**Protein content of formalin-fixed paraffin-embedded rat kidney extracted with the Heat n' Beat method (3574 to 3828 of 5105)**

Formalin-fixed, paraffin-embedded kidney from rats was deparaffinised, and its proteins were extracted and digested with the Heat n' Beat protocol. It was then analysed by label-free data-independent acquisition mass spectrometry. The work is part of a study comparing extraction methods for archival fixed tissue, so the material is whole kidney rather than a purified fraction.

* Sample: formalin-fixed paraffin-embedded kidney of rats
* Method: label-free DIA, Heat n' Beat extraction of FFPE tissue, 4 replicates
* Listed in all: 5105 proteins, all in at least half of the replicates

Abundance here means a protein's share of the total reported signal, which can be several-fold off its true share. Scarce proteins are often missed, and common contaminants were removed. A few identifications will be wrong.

* Pdf (Peptide deformylase) [F1LVY9]: 13 ppm
* Dock7 (Dedicator of cytokinesis 7) [A0A8I6ACL2]: 13 ppm
* Appl2 (DCC-interacting protein 13-beta) [B4F779]: 13 ppm
* Trip11 (Thyroid hormone receptor interactor 11) [D4ABD7]: 13 ppm
* Pias2 (Protein inhibitor of activated STAT, 2) [A0A8I6A470]: 13 ppm
* Ctnnbl1 (Beta-catenin-like protein 1) [Q4V8K2]: 13 ppm
* Reps1 (RALBP1 associated Eps domain containing 1) [A0A0G2JZY3]: 13 ppm
* Rbm12 (RNA-binding protein 12) [Q6XLI7]: 13 ppm
* Lims2 (LIM and senescent cell antigen-like-containing domain protein) [A0A0G2KAE1]: 13 ppm
* Dnajc2 (DnaJ homolog subfamily C member 2) [Q7TQ20]: 13 ppm
* Igfbp6 (Insulin-like growth factor-binding protein 6) [P35572]: 13 ppm
* Srrm1 (Serine and arginine repetitive matrix 1) [A0A8I5ZV38]: 13 ppm
* Actl9 (Actin-like 9) [B3DMA6]: 13 ppm
* Atg4b (Cysteine protease ATG4B) [A0A0G2QC33]: 13 ppm
* Kank3 (KN motif and ankyrin repeat domains 3) [A0A8I6AQY0]: 13 ppm
* Scamp1 (Secretory carrier-associated membrane protein 1) [P56603]: 13 ppm
* Chmp2a (Charged multivesicular body protein 2A) [A0A8I5ZY10]: 13 ppm
* Ugt1a7c [Q6T5E8]: 13 ppm
* Ggt5 (Glutathione hydrolase 5 proenzyme) [Q9QWE9]: 13 ppm
* Arhgef7 (Rho guanine nucleotide exchange factor 7) [O55043]: 13 ppm
* Llgl1 (Lethal(2) giant larvae protein homolog 1) [G3V6I1]: 13 ppm
* Arsl [F7FE18]: 13 ppm
* Cdk7 (Cyclin-dependent kinase 7) [P51952]: 13 ppm
* Trip12 (E3 ubiquitin-protein ligase) [A0A8I6AHN4]: 13 ppm
* Hnf4a (Hepatocyte nuclear factor 4-alpha) [P22449]: 13 ppm
* Ppp2r5c [A0A8I6AKJ3]: 13 ppm
* Slc27a1 (long-chain-fatty-acid--CoA ligase) [A0A8I5YCE2]: 13 ppm
* Clec14a (C-type lectin domain family 14 member A) [Q642B4]: 13 ppm
* Tpp2 (Tripeptidyl-peptidase 2) [Q64560]: 13 ppm
* Cdc42ep1 (Cdc42 effector protein 1) [A1A5P0]: 13 ppm
* Cys1 (Cystin 1) [D3ZCZ3]: 13 ppm
* Thoc3 [B5DEY5]: 13 ppm
* Cpox (Oxygen-dependent coproporphyrinogen-III oxidase, mitochondrial) [Q3B7D0]: 13 ppm
* Ppp2r5d (Serine/threonine-protein phosphatase 2A 56 kDa regulatory subunit) [A0A8I6A6K6]: 13 ppm
* Kif1a (Kinesin-like protein KIF1A) [F1M4A4]: 13 ppm
* Snx8 (Sorting nexin-8) [D3ZUJ9]: 13 ppm
* Zw10 (Centromere/kinetochore protein zw10 homolog) [Q4V8C2]: 13 ppm
* Aida [A0A8I5ZUW1]: 13 ppm
* Ppp1r11 (E3 ubiquitin-protein ligase PPP1R11) [Q6MFY6]: 13 ppm
* Fbxo7 (F-box only protein 7) [Q68FS3]: 13 ppm
* Arl1 (ADP-ribosylation factor-like protein 1) [P61212]: 13 ppm
* Bloc1s4 (Biogenesis of lysosomal organelles complex 1 subunit 4) [G3V6R9]: 13 ppm
* Mrpl28 (Large ribosomal subunit protein bL28m) [D3ZJY1]: 13 ppm
* Aif1 (Allograft inflammatory factor 1) [P55009]: 13 ppm
* Map2k4 (Dual specificity mitogen-activated protein kinase kinase 4) [Q4KSH6]: 13 ppm
* Mon2 (Protein MON2 homolog) [D3ZCG3]: 13 ppm
* Ncam1 (Neural cell adhesion molecule 1) [A0A8I6ACD2]: 13 ppm
* Cpsf4 (Cleavage and polyadenylation specificity factor subunit 4) [Q5FVR7]: 13 ppm
* Rab3gap1 (Rab3 GTPase-activating protein catalytic subunit) [A0A0G2JXA1]: 13 ppm
* Fnbp1 (Formin-binding protein 1) [Q8R511]: 13 ppm
* Mink1 (Misshapen-like kinase 1) [F1LP90]: 13 ppm
* Akap13 (A-kinase anchor protein 13) [F1M3G7]: 13 ppm
* Nhp2 [B1WC56]: 13 ppm
* Fip1l1 (Pre-mRNA 3'-end-processing factor FIP1) [Q5U317]: 13 ppm
* Gnao1 (Guanine nucleotide-binding protein G(o) subunit alpha) [A0A8I5ZT81]: 13 ppm
* Ro60 (RNA-binding protein RO60) [D3ZRN5]: 13 ppm
* Scfd2 (Sec1 family domain containing 2) [A0A8I6A025]: 13 ppm
* Aktip (AKT-interacting protein) [Q5FVH4]: 13 ppm
* Phkb (Phosphorylase b kinase regulatory subunit) [A0A8J8YFM3]: 13 ppm
* Pgm5 (Phosphoglucomutase 5) [A0A8I6AHF8]: 13 ppm
* Golga3-ps1 [A0A0G2K5A4]: 13 ppm
* Faah (Fatty-acid amide hydrolase 1) [P97612]: 13 ppm
* Thoc6 (THO complex subunit 6 homolog) [Q6AY87]: 13 ppm
* Gmpr2 (GMP reductase) [Q5FVP6]: 13 ppm
* Dcaf7 [B2RZ68]: 13 ppm
* Ift22 (Intraflagellar transport protein 22 homolog) [Q5FVJ7]: 13 ppm
* Golph3 (Golgi phosphoprotein 3) [Q9ERE4]: 13 ppm
* Washc2c (WASH complex subunit 2C) [A0A8I5ZQB3]: 13 ppm
* Mtr (Methionine synthase) [Q9Z2Q4]: 13 ppm
* Asf1a (Anti-silencing function 1A histone chaperone) [D3ZFM1]: 13 ppm
* Prr15 [A0JPP6]: 13 ppm
* ENSRNOG00000064086 [A0A8I6AQ74]: 13 ppm
* Qrsl1 (Glutamyl-tRNA(Gln) amidotransferase subunit A, mitochondrial) [Q5FWT5]: 13 ppm
* Pfkfb4 (6-phosphofructo-2-kinase/fructose-2,6-bisphosphatase 4) [P25114]: 13 ppm
* Myd88 (Myeloid differentiation primary response protein MyD88) [Q6Y1S1]: 13 ppm
* Trim25 (E3 ubiquitin/ISG15 ligase TRIM25) [D4A9N5]: 13 ppm
* Ctla2a (Cytotoxic T lymphocyte-associated protein 2 alpha) [D3ZHI6]: 13 ppm
* Cpsf2 (Cleavage and polyadenylation specificity factor subunit 2) [A0A0G2KA08]: 13 ppm
* Magi1 (Membrane-associated guanylate kinase, WW and PDZ domain-containing protein 1) [Q4L1J4]: 13 ppm
* Tmed8 [A0A8I5ZNC2]: 13 ppm
* Shtn1 (Shootin-1) [A0MZ67]: 13 ppm
* Hmgcs1 (Hydroxymethylglutaryl-CoA synthase, cytoplasmic) [P17425]: 13 ppm
* Cstf2t (Cleavage stimulation factor subunit 2, tau variant) [A0A8I5ZW25]: 13 ppm
* Cux1 (Homeobox protein cut-like 1) [P53565]: 12 ppm
* Gpx7 (Glutathione peroxidase) [A0A8I6ARN0]: 12 ppm
* Bud31 (Protein BUD31 homolog) [O70454]: 12 ppm
* Dnajb4 (DnaJ heat shock protein family (Hsp40) member B4) [Q5XIP0]: 12 ppm
* Abcf3 (ATP-binding cassette sub-family F member 3) [Q66H39]: 12 ppm
* Ube2z (Ubiquitin-conjugating enzyme E2 Z) [Q3B7D1]: 12 ppm
* Flvcr2 (Choline/ethanolamine transporter FLVCR2) [P60815]: 12 ppm
* Gfpt1 (Glutamine--fructose-6-phosphate aminotransferase [isomerizing] 1) [P82808]: 12 ppm
* Cfap20 (Cilia and flagella associated protein 20) [A0A0H2UI05]: 12 ppm
* Nup43 (LOC683983 protein) [B0BNB5]: 12 ppm
* Ptprf (Receptor-type tyrosine-protein phosphatase F) [A0A0G2JT62]: 12 ppm
* Nup155 (Nuclear pore complex protein Nup155) [P37199]: 12 ppm
* Ifi35 [Q5M849]: 12 ppm
* Ppil3 (Peptidyl-prolyl cis-trans isomerase-like 3) [Q812D3]: 12 ppm
* Cd44 (CD44 antigen) [P26051]: 12 ppm
* Shank3 (SH3 and multiple ankyrin repeat domains 3) [A0A0U1RRP5]: 12 ppm
* Kdm1a [A0A0G2K736]: 12 ppm
* Cog6 (Conserved oligomeric Golgi complex subunit 6) [Q68FP9]: 12 ppm
* Rab17 (Ras-related protein Rab-17) [B2RZ46]: 12 ppm
* Cog3 (Conserved oligomeric Golgi complex subunit 3) [A0A8I6ABS2]: 12 ppm
* Rock1 (Rho-associated protein kinase 1) [Q63644]: 12 ppm
* Ppp1r18 (RGD1309543 protein) [G3V629]: 12 ppm
* Adprh (ADP-ribosylhydrolase ARH1) [Q02589]: 12 ppm
* Mroh1 (Maestro heat-like repeat family member 1) [A0A0G2JV05]: 12 ppm
* Ppp6r2 (Protein phosphatase 6, regulatory subunit 2) [A0A0G2JV49]: 12 ppm
* Sirt5 (NAD-dependent protein deacylase sirtuin-5, mitochondrial) [Q68FX9]: 12 ppm
* Camsap3 (Calmodulin regulated spectrin-associated protein family, member 3) [D3ZXQ2]: 12 ppm
* Ncoa7 (Nuclear receptor coactivator 7) [A0A8I5XVX5]: 12 ppm
* Itsn2 (Intersectin 2) [A0A8I6A8K6]: 12 ppm
* Npm3 (Nucleoplasmin-3) [D3ZYK9]: 12 ppm
* Atl2 (Atlastin GTPase 2) [F1LQ09]: 12 ppm
* Plrg1 (Pleiotropic regulator 1) [Q9WUC8]: 12 ppm
* Mcm4 (DNA replication licensing factor MCM4) [G3V681]: 12 ppm
* Pnkd (PNKD metallo-beta-lactamase domain containing) [D3ZXB0]: 12 ppm
* Mpp7 (MAGUK p55 subfamily member 7) [Q5U2Y3]: 12 ppm
* Washc3 (WASH complex subunit 3) [A0A8I6ATX8]: 12 ppm
* Pigt (Phosphatidylinositol glycan anchor biosynthesis, class T) [A0A8I6GIH3]: 12 ppm
* Plekha1 (Pleckstrin homology domain containing A1) [A0A0G2K1A8]: 12 ppm
* Rbm42 (RNA-binding protein 42) [Q6AXT7]: 12 ppm
* Cdc73 (Parafibromin) [Q4V8C8]: 12 ppm
* Ttgn1 (Trans-Golgi network integral membrane protein TGN38) [P19814]: 12 ppm
* Eppk1 (Epiplakin 1) [A0A8I6AHY5]: 12 ppm
* Slc12a2 (Solute carrier family 12 member 2) [A0A8I5ZP25]: 12 ppm
* Pex6 (Peroxisomal ATPase PEX6) [P54777]: 12 ppm
* Nudt4 (Diphosphoinositol polyphosphate phosphohydrolase 2) [Q99MY2]: 12 ppm
* Yif1b (Protein YIF1B) [Q6PEC3]: 12 ppm
* Prkcd (Protein kinase C delta type) [P09215]: 12 ppm
* Prp4k (Serine/threonine-protein kinase PRP4 homolog) [Q5RKH1]: 12 ppm
* Armc8 (Armadillo repeat-containing protein 8) [F1M943]: 12 ppm
* Ubap2 (Ubiquitin-associated protein 2) [A0A0G2JYD1]: 12 ppm
* Bid (BH3-interacting domain death agonist) [Q9JLT6]: 12 ppm
* Ppp1r12c (Protein phosphatase 1 regulatory subunit) [A0A0G2K4R1]: 12 ppm
* Mybpc1 (Myosin-binding protein C, slow-type) [A0A0G2K7Q0]: 12 ppm
* Mtmr6 (Phosphatidylinositol-3,5-bisphosphate 3-phosphatase MTMR6) [A0A0G2JXT6]: 12 ppm
* Rab3il1 (Guanine nucleotide exchange factor for Rab-3A) [Q99NH3]: 12 ppm
* Cpb2 (Carboxypeptidase B2) [Q9EQV9]: 12 ppm
* Crabp1 (Cellular retinoic acid-binding protein 1) [P62966]: 12 ppm
* Cyp4a10 (Cytochrome P450 4A10) [P08516]: 12 ppm
* Srek1 (Splicing regulatory glutamic acid and lysine rich protein 1) [A0A8I6A4G5]: 12 ppm
* Rabgef1 (RAB guanine nucleotide exchange factor 1) [A0A8I6ABA8]: 12 ppm
* Selenof (Selenoprotein F) [Q923V8]: 12 ppm
* Ergic1 (Endoplasmic reticulum-Golgi intermediate compartment protein) [A0A8I5Y591]: 12 ppm
* P3h2 (Prolyl 3-hydroxylase 2) [Q4KLM6]: 12 ppm
* Tbl1x (TBL1X/Y related 1) [A0A0G2JY80]: 12 ppm
* Ddhd1 [A0A8I5ZK24]: 12 ppm
* Dennd10 (DENN domain containing 10) [F1LNS2]: 12 ppm
* Polb (DNA polymerase beta) [P06766]: 12 ppm
* Zmat2 (Zinc finger, matrin type 2) [A0A8I6AB48]: 12 ppm
* Parp14 (Poly [ADP-ribose] polymerase) [F1LZ05]: 12 ppm
* Tmco1 (Calcium load-activated calcium channel) [Q5I0H4]: 12 ppm
* Sec62 (Translocation protein SEC62) [A0A8I6A8V9]: 12 ppm
* Trmu (Mitochondrial tRNA-specific 2-thiouridylase 1) [D3ZLU4]: 12 ppm
* Larp7 (La-related protein 7) [Q5XI01]: 12 ppm
* Srpra [A0A8I6A8B7]: 12 ppm
* Wnk1 (Serine/threonine-protein kinase WNK1) [Q9JIH7]: 12 ppm
* Slc30a1 (Proton-coupled zinc antiporter SLC30A1) [Q62720]: 12 ppm
* Sh3gl2 (Endophilin-A1) [O35179]: 12 ppm
* Cnn1 (Calponin-1) [Q08290]: 12 ppm
* Vamp7 (Vesicle-associated membrane protein 7) [Q9JHW5]: 12 ppm
* Aox3 (Aldehyde oxidase 3) [Q5QE80]: 12 ppm
* Nup35 (Nucleoporin NUP35) [Q68FY1]: 12 ppm
* Lrg1 (Leucine-rich alpha-2-glycoprotein 1) [M0R8H5]: 12 ppm
* Uap1 (UDP-N-acetylglucosamine pyrophosphorylase 1) [D3ZF39]: 12 ppm
* Tbce (Tubulin-specific chaperone E) [Q5FVQ9]: 12 ppm
* Shroom4 (Shroom family member 4) [F1LVL5]: 12 ppm
* Rnaset2-ps1 [A0A8I5ZMB4]: 12 ppm
* Ado (2-aminoethanethiol dioxygenase) [A0A8I5ZWY4]: 12 ppm
* Braf (non-specific serine/threonine protein kinase) [A0A8I6ADL5]: 12 ppm
* Kpna1 (Importin subunit alpha-5) [P83953]: 12 ppm
* Rab3gap2 (RAB3 GTPase activating non-catalytic protein subunit 2) [F1LMT8]: 12 ppm
* Mindy1 (Ubiquitin carboxyl-terminal hydrolase MINDY-1) [Q5BJQ2]: 12 ppm
* Rgs12 (Regulator of G-protein signaling 12) [D4AB55]: 12 ppm
* Trappc12 (Trafficking protein particle complex subunit 12) [D3ZE49]: 12 ppm
* Prrc1 (Protein PRRC1) [Q3T1I4]: 12 ppm
* Agfg1 (Arf-GAP domain and FG repeat-containing protein 1) [Q4KLH5]: 12 ppm
* Ppp1r9b (Neurabin-2) [O35274]: 12 ppm
* Arhgef2 (Rho guanine nucleotide exchange factor 2) [Q5FVC2]: 12 ppm
* Dnase2 (Deoxyribonuclease-2-alpha) [Q9QZK8]: 12 ppm
* Map2 (Microtubule-associated protein) [A0A8I6GHK9]: 12 ppm
* Cog4 (Conserved oligomeric Golgi complex subunit 4) [D3ZZM3]: 12 ppm
* Ylpm1 (YLP motif-containing protein 1) [A0A0G2JYQ3]: 12 ppm
* Zfp512 (Zinc finger protein 512) [A0A8I5Y8D3]: 12 ppm
* Nt5c (5', 3'-nucleotidase, cytosolic) [D3ZWR1]: 12 ppm
* Fgl2 (Fibrinogen-like 2) [G3V7P2]: 12 ppm
* Abhd10 (Palmitoyl-protein thioesterase ABHD10, mitochondrial) [Q5I0K5]: 12 ppm
* Nudt16l1 (Tudor-interacting repair regulator protein) [A0A8I6A320]: 12 ppm
* Hmbs (Porphobilinogen deaminase) [P19356]: 12 ppm
* Ace2 (Angiotensin-converting enzyme 2) [Q5EGZ1]: 12 ppm
* Prkci (Protein kinase C iota type) [F1M7Y5]: 12 ppm
* Aldh1a3 (Retinaldehyde dehydrogenase 3) [Q8K4D8]: 12 ppm
* Nudt13 (NAD(P)H pyrophosphatase NUDT13, mitochondrial) [M0R515]: 12 ppm
* Dctn5 [A0A8I6A0T5]: 12 ppm
* Ptprc (Receptor-type tyrosine-protein phosphatase C) [P04157]: 12 ppm
* Atg5 (Autophagy protein 5) [Q3MQ06]: 11 ppm
* Mthfd1l (Monofunctional C1-tetrahydrofolate synthase, mitochondrial) [B2GUZ3]: 11 ppm
* Rhob (Rho-related GTP-binding protein RhoB) [P62747]: 11 ppm
* Dpm1 (Dolichol-phosphate mannosyltransferase subunit 1) [D4A8N1]: 11 ppm
* Mbl2 (Mannose-binding protein C) [P08661]: 11 ppm
* Trappc11 (Trafficking protein particle complex subunit 11) [A0A0G2K1K5]: 11 ppm
* Trappc1 (Trafficking protein particle complex subunit 1) [Q2KMM2]: 11 ppm
* Smpdl3b (Acid sphingomyelinase-like phosphodiesterase) [Q4V7D9]: 11 ppm
* Pycr2 (Pyrroline-5-carboxylate reductase 2) [Q6AY23]: 11 ppm
* Uvrag (UV radiation resistance associated) [D3ZKE1]: 11 ppm
* Cnot4 (CCR4-NOT transcription complex subunit 4) [A0A8I6AGK1]: 11 ppm
* Ppp1r1b (Protein phosphatase 1 regulatory subunit 1B) [Q6J4I0]: 11 ppm
* Vps35l (VPS35 endosomal protein-sorting factor-like) [Q5XI83]: 11 ppm
* Synrg (Synergin gamma) [Q9JKC9]: 11 ppm
* Slc5a9 [A0A0G2JY02]: 11 ppm
* Ap3s1 (Adaptor related protein complex 3 subunit sigma 1) [A0A8I6A1F2]: 11 ppm
* Cdk2 (Cyclin-dependent kinase 2) [Q63699]: 11 ppm
* Col6a5 (Collagen alpha-5(VI) chain) [A0A8I5ZRM4]: 11 ppm
* Slc9a1 (Sodium/hydrogen exchanger 1) [P26431]: 11 ppm
* Cdkn2c (Cyclin-dependent kinase 4 inhibitor C) [Q8R5G4]: 11 ppm
* Cbr3 (Carbonyl reductase [NADPH] 3) [B2GV72]: 11 ppm
* Psme3ip1 [F7EUG6]: 11 ppm
* Pin4 [A0A8I6GKI8]: 11 ppm
* Slc27a4 (Arachidonate--CoA ligase) [G3V7V3]: 11 ppm
* Xpo4 (Exportin-4) [D3ZQI6]: 11 ppm
* Zbtb20 [A0A8I6AG19]: 11 ppm
* Slc4a1ap (Solute carrier family 4 member 1 adaptor protein) [A0A8I6A1K0]: 11 ppm
* Iws1 (Protein IWS1 homolog) [Q3SWT4]: 11 ppm
* Arhgap18 (Rho GTPase-activating protein 18) [F1LXP8]: 11 ppm
* Rpap3 (RNA polymerase II-associated protein 3) [Q68FQ7]: 11 ppm
* Arfgef1 (Brefeldin A-inhibited guanine nucleotide-exchange protein 1) [D4A631]: 11 ppm
* Rbm4b (RNA-binding protein 4B) [Q64LC9]: 11 ppm
* Rpp30 (Ribonuclease P/MRP subunit p30) [D3ZU51]: 11 ppm
* Apob [A0A8I6AJ20]: 11 ppm
* Dock6 (Dedicator of cytokinesis 6) [A0A0G2KAH4]: 11 ppm
* Akap9 (A-kinase anchoring protein 9) [A0A0G2K548]: 11 ppm
* Sec11a (Signal peptidase complex catalytic subunit SEC11A) [P42667]: 11 ppm
* Pla2g6 (85/88 kDa calcium-independent phospholipase A2) [P97570]: 11 ppm
* Sumf1 (Sulfatase modifying factor 1) [A0A8I5ZM54]: 11 ppm
* Lars2 (leucine--tRNA ligase) [A0A0G2K9E5]: 11 ppm
* Cmya5 [A0A8I6ACF9]: 11 ppm
* Syngr2 (Synaptogyrin-2) [O54980]: 11 ppm
* Rimoc1 (RAB7A interacting MON1-CCZ1 complex subunit 1) [A0A0G2JVL5]: 11 ppm
* Slc37a4 (Solute carrier family 37 member 4) [A0A0G2JTY3]: 11 ppm
* Col6a6 (Collagen type VI alpha 6 chain) [D3ZL10]: 11 ppm
* Paf1 (RNA polymerase II-associated factor 1 homolog) [Q4V886]: 11 ppm
* Dock9 (Dedicator of cytokinesis 9) [A0A0G2K2I6]: 11 ppm
* RGD1309362 (Similar to interferon-inducible GTPase) [F7F0H6]: 11 ppm
* Rtn3 (Reticulon) [A0A8I6G4J6]: 11 ppm
* Supt16h [A0A8I5ZJ57]: 11 ppm
* Pkp3 (Plakophilin-3) [A0A8I5YBE4]: 11 ppm
* Zc3h7b (Zinc finger CCCH-type containing 7B) [A0A0G2K214]: 11 ppm
* Ctnna2 (Catenin alpha-2) [D4A6H8]: 11 ppm
* Arl6ip1 (ADP-ribosylation factor like GTPase 6 interacting protein 1) [Q7TMZ5]: 11 ppm
* Gpat3 (Glycerol-3-phosphate acyltransferase 3) [Q4V8J4]: 11 ppm
* Trip6 [A0A8I5ZY85]: 11 ppm
* Irf2bpl (Probable E3 ubiquitin-protein ligase IRF2BPL) [Q5EIC4]: 11 ppm
* Fam3c (Protein FAM3C) [Q810F4]: 11 ppm
* Trim56 (E3 ubiquitin-protein ligase TRIM56) [A0A8I6G8D1]: 11 ppm